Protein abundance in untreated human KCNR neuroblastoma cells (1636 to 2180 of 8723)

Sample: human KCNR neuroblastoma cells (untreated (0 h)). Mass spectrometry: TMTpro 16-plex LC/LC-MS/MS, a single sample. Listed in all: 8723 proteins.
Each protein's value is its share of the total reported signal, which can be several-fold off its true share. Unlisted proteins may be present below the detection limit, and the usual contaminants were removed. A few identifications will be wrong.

| gene | amount (ppm) |
| --- | --- |
| FOXK1 | 90 |
| EMD | 90 |
| CSNK2A1 | 90 |
| OGT | 90 |
| USP11 | 90 |
| TMX3 | 90 |
| CSTF3 | 89 |
| SNRPA1 | 89 |
| EIF6 | 89 |
| PBK | 89 |
| COLGALT1 | 89 |
| SLC30A9 | 89 |
| NDUFB3 | 89 |
| FKBP5 | 89 |
| TMEM33 | 89 |
| DUT | 89 |
| EWSR1 | 89 |
| Q6ZQU3 | 89 |
| PLRG1 | 89 |
| ME1 | 89 |
| ADD2 | 89 |
| THOC2 | 89 |
| FMC1 | 89 |
| DCAF7 | 89 |
| AS3MT | 89 |
| CPT2 | 89 |
| DIMT1 | 88 |
| NAPB | 88 |
| FLAD1 | 88 |
| NDUFAF7 | 88 |
| YTHDF3 | 88 |
| TBCB | 88 |
| CHD5 | 88 |
| NSUN5 | 88 |
| NAA25 | 88 |
| HLTF | 88 |
| CHAMP1 | 88 |
| MRPL9 | 88 |
| IARS2 | 88 |
| SNX6 | 88 |
| RPRD1B | 88 |
| SMAP1 | 88 |
| DBI | 87 |
| CMAS | 87 |
| PRMT5 | 87 |
| GATAD2A | 87 |
| SRC | 86 |
| HEXB | 86 |
| MRPL21 | 86 |
| ITSN1 | 86 |
| LSM3 | 86 |
| PSME4 | 86 |
| SYMPK | 86 |
| MIA3 | 86 |
| FKSG42 | 86 |
| CCDC57 | 86 |
| PRAF2 | 86 |
| CETN2 | 86 |
| TLE4 | 86 |
| EPS15L1 | 86 |
| SRPRA | 86 |
| METAP2 | 85 |
| MAPRE2 | 85 |
| TNPO3 | 85 |
| CLIC1 | 85 |
| DPP3 | 85 |
| COMMD3-BMI1 | 85 |
| TPD52L2 | 85 |
| IVD | 85 |
| KIF3B | 85 |
| PPP2R2A | 85 |
| TRIM24_138145170_1091aa | 85 |
| RBMXL3 | 85 |
| NDUFC2 | 85 |
| RAMAC | 85 |
| TRIM24 | 85 |
| BIRC6 | 85 |
| USP7 | 85 |
| CLPP | 84 |
| CALD1 | 84 |
| B7Z2W3 | 84 |
| NDUFB10 | 84 |
| MTX1 | 84 |
| SOS1 | 84 |
| PTMS | 84 |
| RBM12B | 84 |
| SEC61A2 | 84 |
| MAP7D2 | 84 |
| LIMA1 | 84 |
| VIRMA | 84 |
| GSTM1 | 84 |
| UGDH | 84 |
| RIF1 | 84 |
| ELMO1 | 83 |
| MMAB | 83 |
| KIF23 | 83 |
| ARID1A | 83 |
| SPART | 83 |
| MGST3 | 83 |
| GSTM2 | 83 |
| B4E2S3 | 83 |
| FLOT2 | 83 |
| RBFOX2 | 83 |
| EHMT2 | 83 |
| ARID2 | 83 |
| EIF2B4 | 83 |
| PNPT1 | 82 |
| EIF5 | 82 |
| RAB39B | 82 |
| BAX | 82 |
| SLC25A22 | 82 |
| SKP1 | 82 |
| SF3B4 | 82 |
| PLCB4 | 82 |
| OTUB1 | 82 |
| TMOD2 | 82 |
| MRPL43 | 82 |
| A0A075EKM8 | 82 |
| PSMA8 | 82 |
| GIGYF2 | 82 |
| PALS2 | 82 |
| ISY1 | 82 |
| MRPL4 | 81 |
| Q59ES3 | 81 |
| MTDH | 81 |
| GSTM4 | 81 |
| ZC2HC1A | 81 |
| GSPT2 | 81 |
| NOMO3 | 81 |
| AHCTF1 | 81 |
| RUFY1 | 81 |
| H6QX63 | 81 |
| BCKDHA | 81 |
| NOMO1 | 81 |
| RBM15B | 81 |
| EIF3B | 81 |
| SCRIB | 81 |
| EIF2B5 | 81 |
| TBCC | 81 |
| NCBP2 | 81 |
| POLDIP2 | 81 |
| DDX50 | 81 |
| LIG4 | 81 |
| NOMO2 | 81 |
| SLC1A5 | 80 |
| SARM1 | 80 |
| KPNA2 | 80 |
| MRPL40 | 80 |
| ARRB1 | 80 |
| EXOSC10 | 80 |
| CSK | 80 |
| MRPL20 | 80 |
| HCFC1 | 80 |
| AP2M1 | 80 |
| TXNDC9 | 80 |
| DNAJB6 | 80 |
| SCARB2 | 80 |
| SLBP | 80 |
| RAD21 | 80 |
| LARS2 | 80 |
| NDUFAF4 | 80 |
| CDC42BPB | 79 |
| SH3GL2 | 79 |
| EXOC2 | 79 |
| TDRKH | 79 |
| SRP54 | 79 |
| PRR14 | 79 |
| KRR1 | 79 |
| CTPS2 | 79 |
| B4DNN5 | 79 |
| XPO7 | 79 |
| PCYOX1 | 78 |
| CPD | 78 |
| GAL | 78 |
| SSR3 | 78 |
| DRG1 | 78 |
| NCSTN | 78 |
| LYPLA1 | 78 |
| ANKHD1 | 78 |
| PPP1R7 | 78 |
| TFCP2 | 78 |
| PTK2 | 78 |
| TRIM33 | 78 |
| FBLL1 | 78 |
| LSAMP | 78 |
| CACNA2D2 | 78 |
| RBFOX3 | 78 |
| WDR45B | 78 |
| SLC7A5 | 78 |
| ATP6V1F | 77 |
| TMEM108 | 77 |
| ACAD9 | 77 |
| HM13 | 77 |
| NHSL2 | 77 |
| STK24 | 77 |
| DLGAP4 | 77 |
| CDK5 | 77 |
| PIP4K2A | 77 |
| MRPL14 | 77 |
| EEFSEC | 77 |
| SUGT1 | 77 |
| RRBP1 | 77 |
| QPRT | 77 |
| DIDO1 | 77 |
| RNF214 | 77 |
| HELLS | 77 |
| CAMKV | 77 |
| COPS2 | 77 |
| RPAP3 | 76 |
| YTHDF2 | 76 |
| VAT1 | 76 |
| TCF3 | 76 |
| SPAG9 | 76 |
| LSS | 76 |
| MRPL27 | 76 |
| RPRD2 | 76 |
| NAPG | 76 |
| MYO18A | 76 |
| CD47 | 76 |
| CDC42EP4 | 76 |
| PRPF31 | 76 |
| RAE1 | 76 |
| PTPN11 | 76 |
| ATOX1 | 76 |
| GTF3C1 | 76 |
| CSNK1D | 76 |
| FMNL3 | 76 |
| ZC3H13 | 76 |
| B4DIG8 | 75 |
| GLDC | 75 |
| MRPL13 | 75 |
| ACBD3 | 75 |
| PYGM | 75 |
| CHGA | 75 |
| VPS35 | 75 |
| PRP4K | 75 |
| EHD1 | 75 |
| LBR | 75 |
| UTP11 | 75 |
| EIF4G3 | 75 |
| UBL4A | 75 |
| MSI2 | 75 |
| GPT2 | 75 |
| ATP6V1D | 74 |
| RIOX2 | 74 |
| MRPS27 | 74 |
| CSNK1E | 74 |
| CTNNA1 | 74 |
| ATP5MG | 74 |
| CASK | 74 |
| uc001nrz.1 | 74 |
| RAD18 | 74 |
| XAB2 | 74 |
| FTH1 | 74 |
| B4DJI8 | 74 |
| UBXN7 | 74 |
| CCDC51 | 74 |
| SATB1 | 74 |
| CCDC9 | 74 |
| RPS21 | 74 |
| SUPT6H | 74 |
| MRE11 | 73 |
| CPS1 | 73 |
| HAND2 | 73 |
| RSBN1 | 73 |
| GRHPR | 73 |
| SLC39A6 | 73 |
| GPC2 | 73 |
| MRPS18A | 73 |
| ARRB2 | 73 |
| UBQLN2 | 73 |
| PPAN | 73 |
| MAPK13 | 73 |
| ATP6V0A1 | 73 |
| PRORP | 73 |
| ATF7IP | 73 |
| PAK1IP1 | 73 |
| B4DLN1 | 73 |
| USP39 | 73 |
| TWF1 | 73 |
| SEC24A | 72 |
| RAB5C | 72 |
| PFKL | 72 |
| MRI1 | 72 |
| ARHGAP35 | 72 |
| HIP1R | 72 |
| YARS2 | 72 |
| CMSS1 | 72 |
| MRPS23 | 72 |
| OSBPL1A | 72 |
| CORO1B | 72 |
| SDF4 | 72 |
| K7ERQ8 | 72 |
| CDV3 | 72 |
| PHF21A | 72 |
| CPSF1 | 72 |
| SRM | 72 |
| ALDH3A2 | 71 |
| TFIP11 | 71 |
| CENPF | 71 |
| ACSS2 | 71 |
| YLPM1 | 71 |
| MRRF | 71 |
| LYAR | 71 |
| SNX27 | 71 |
| PPHLN1 | 71 |
| PDCD10 | 71 |
| DDA1 | 71 |
| PRMT1 | 71 |
| MRPL2 | 71 |
| DDX49 | 71 |
| NOP58 | 71 |
| MTMR9 | 71 |
| MAPK9 | 71 |
| ABI2 | 71 |
| PLD3 | 71 |
| BUB3 | 71 |
| DNAJC3 | 71 |
| BBX | 70 |
| BABAM1 | 70 |
| ERP29 | 70 |
| TRMT10C | 70 |
| BRD4 | 70 |
| PSME3IP1 | 70 |
| MRPL48 | 70 |
| FDFT1 | 70 |
| KIDINS220 | 70 |
| TMEM119 | 70 |
| PAPOLA | 70 |
| COIL | 70 |
| CCDC137 | 70 |
| NDUFS6 | 70 |
| STT3B | 70 |
| PSMD11 | 70 |
| RCN1 | 70 |
| AQR | 70 |
| TRAPPC8 | 70 |
| AKAP1 | 69 |
| FABP5 | 69 |
| RCOR2 | 69 |
| GRWD1 | 69 |
| OCIAD1 | 69 |
| NCAPD2 | 69 |
| TNKS1BP1 | 69 |
| DDX6 | 69 |
| RPS17 | 69 |
| FOXK2 | 69 |
| WARS1 | 69 |
| NACAD | 69 |
| DDX10 | 69 |
| HMOX2 | 69 |
| CHGB | 69 |
| NTPCR | 69 |
| ZC3H4 | 69 |
| DDX56 | 69 |
| MAPK8 | 68 |
| ANXA7 | 68 |
| UBE4B | 68 |
| CHLSN | 68 |
| NUTF2 | 68 |
| ESF1 | 68 |
| POLA1 | 68 |
| DHPS | 68 |
| Q6ZP45 | 68 |
| PFKP | 68 |
| CHMP7 | 68 |
| SETMAR | 68 |
| GNA13 | 68 |
| TXNRD1 | 68 |
| SWAP70 | 68 |
| PUM2 | 68 |
| TUBGCP3 | 68 |
| PLCG1 | 68 |
| PRTFDC1 | 68 |
| MRPL44 | 68 |
| CMTR1 | 68 |
| SLC25A1 | 68 |
| uc001vpm.3 | 67 |
| MORC2 | 67 |
| BOLA2 | 67 |
| RBM4B | 67 |
| PREPL | 67 |
| DCAF13 | 67 |
| MAGED1 | 67 |
| PFAS | 67 |
| STAM | 67 |
| DKFZp451C205 | 67 |
| GNG5 | 67 |
| PHC2 | 67 |
| PYGL | 67 |
| NUDCD3 | 67 |
| IGSF3 | 67 |
| FARSA | 67 |
| DPH5 | 67 |
| CWF19L1 | 67 |
| NHERF1 | 67 |
| C11orf98 | 67 |
| ABHD12 | 67 |
| TECR | 67 |
| SCO1 | 67 |
| RUFY2 | 67 |
| ZC3H6 | 67 |
| CDC23 | 67 |
| GTPBP1 | 67 |
| AGK | 67 |
| SATB2 | 67 |
| TSC22D3 | 66 |
| DCAF1 | 66 |
| AARS2 | 66 |
| MRPS26 | 66 |
| KIFC1 | 66 |
| NOL6 | 66 |
| NDC1 | 66 |
| SNF8 | 66 |
| CUL2 | 66 |
| FKBP3 | 66 |
| VRK1 | 66 |
| ERC2 | 66 |
| CHMP1B | 66 |
| CNOT10 | 66 |
| ZNF326 | 66 |
| HDX | 66 |
| STXBP1 | 66 |
| C18orf21 | 66 |
| CRIP2 | 66 |
| AKAP9 | 65 |
| ILKAP | 65 |
| ELP3 | 65 |
| STXBP4 | 65 |
| ARFGEF1 | 65 |
| LSM4 | 65 |
| GNAQ | 65 |
| NOL9 | 65 |
| GNL1 | 65 |
| MAGT1 | 65 |
| WBP11 | 65 |
| PPIG | 65 |
| PSMD12 | 65 |
| SNAP91 | 65 |
| TOMM40 | 65 |
| BOD1 | 65 |
| EEA1 | 65 |
| TTLL12 | 65 |
| ZMAT2 | 65 |
| MAPK4 | 65 |
| PTEN | 65 |
| CLPX | 64 |
| ARPIN | 64 |
| AIP | 64 |
| EIF4E | 64 |
| NT5DC3 | 64 |
| SLC25A11 | 64 |
| CUL4B | 64 |
| AGPS | 64 |
| MRPL46 | 64 |
| PTPN23 | 64 |
| MTCL3 | 64 |
| MRPS15 | 64 |
| MYO5A | 64 |
| SYP | 64 |
| BLMH | 64 |
| uc002qjv.3 | 64 |
| RAB5A | 64 |
| LPCAT1 | 64 |
| SPCS3 | 64 |
| B4DDB5 | 64 |
| TLE1 | 64 |
| EARS2 | 64 |
| SPTBN4 | 64 |
| WDR4 | 64 |
| EPM2AIP1 | 64 |
| WDR12 | 63 |
| CLIC4 | 63 |
| SRSF11 | 63 |
| ARF4 | 63 |
| POP1 | 63 |
| POLRMT | 63 |
| PYCR1 | 63 |
| DNPH1 | 63 |
| ERGIC1 | 63 |
| SKIC8 | 63 |
| CFDP1 | 63 |
| COPB1 | 63 |
| WASF2 | 63 |
| POLR2H | 63 |
| B7Z6Q6 | 63 |
| DHX16 | 63 |
| DRG2 | 63 |
| B4E1R7 | 63 |
| ABR | 63 |
| SEC11C | 63 |
| SLC2A1 | 63 |
| PDK1 | 63 |
| RFC3 | 63 |
| UTP14A | 63 |
| PDCL | 63 |
| GOLGB1 | 63 |
| DTD1 | 62 |
| GDAP1 | 62 |
| COMMD8 | 62 |
| ITPR3 | 62 |
| UBE2Q1 | 62 |
| UFD1 | 62 |
| POLR1A | 62 |
| THOC7 | 62 |
| B4DZE5 | 62 |
| MED12 | 62 |
| TUSC3 | 62 |
| KIF2C | 62 |
| POLR2E | 62 |
| CEP44 | 62 |
| PPP2R5C | 62 |
| LCMT1 | 62 |
| SLC4A1AP | 62 |
| ACACB | 62 |
| MID1IP1 | 62 |
| MRPL12 | 62 |
| RBMX2 | 62 |
| MRPL1 | 62 |
| RMDN1 | 62 |
| DHFR | 62 |
| Q59EF6 | 62 |
| NEMF | 62 |
| WDR77 | 61 |
| GTF3C2 | 61 |
| PDHX | 61 |
| GTF2F1 | 61 |
| Q6ZP32 | 61 |
| DAP3 | 61 |
| SETD2 | 61 |
| BAZ1A | 61 |
| HECTD1 | 61 |
| DKFZp779O048 | 61 |
| RRP7A | 61 |
| GSR | 61 |
| FIP1L1 | 61 |
| GPATCH4 | 61 |
| IWS1 | 61 |
| RAB2A | 61 |
| DDX31 | 61 |
| DOCK11 | 61 |
| Q6ZNF7 | 60 |
| HGH1 | 60 |
| ZC3HAV1 | 60 |
| ATP6V1G1 | 60 |